**Kcnip2, A-type potassium channel modulatory protein KCNIP2 in Mus musculus**

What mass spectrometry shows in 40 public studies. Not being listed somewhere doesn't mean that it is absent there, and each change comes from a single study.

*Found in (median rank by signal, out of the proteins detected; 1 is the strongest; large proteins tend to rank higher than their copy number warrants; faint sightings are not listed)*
cultured hippocampal neurons [no. 2300 of 4400 (1 study)]
striatum [no. 2900 of 6100 (6 studies, 2400 to 4800)]
dentate gyrus granule cell layer [no. 2500 of 3700 (1 study)]
hippocampus [no. 3300 of 6300 (16 studies, middle half 3000 to 3700)]
brain [no. 3800 of 7600 (8 studies, middle half 3300 to 5300)]
nucleus accumbens [no. 3400 of 5400 (1 study)]
cortex [no. 3900 of 6700 (1 study)]
prefrontal cortex [no. 3900 of 6300 (2 studies, 3500 to 4200)]
cerebral cortex [no. 4200 of 7100 (4 studies, 3300 to 4500)]
cortical neurons [no. 6000 of 8600 (1 study)]

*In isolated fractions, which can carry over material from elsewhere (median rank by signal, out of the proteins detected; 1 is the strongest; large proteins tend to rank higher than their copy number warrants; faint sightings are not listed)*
hippocampus, synaptosomes [no. 680 of 8100 (1 study)]
cerebral cortex, synaptosomes [no. 1400 of 8100 (1 study)]
hippocampus, cytosol [no. 1800 of 7800 (1 study)]
cerebral cortex, cytosol [no. 2200 of 8200 (1 study)]

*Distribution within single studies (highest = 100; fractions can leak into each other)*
hippocampus 100, cerebral cortex 42
hippocampus 100, frontal cortex 91, septum 72, striatum 72, down to tectum 22

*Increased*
4 weeks vs 1 week of age, in brain of C57BL/6J mice: 2.3x (n=9)

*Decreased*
Pkp2 conditional knockout vs control, in right ventricle of mice: 1.9x (n=5)

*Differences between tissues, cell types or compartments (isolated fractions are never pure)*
cerebellum vs frontal cortex, in Mus musculus: 2.2x higher (n=8)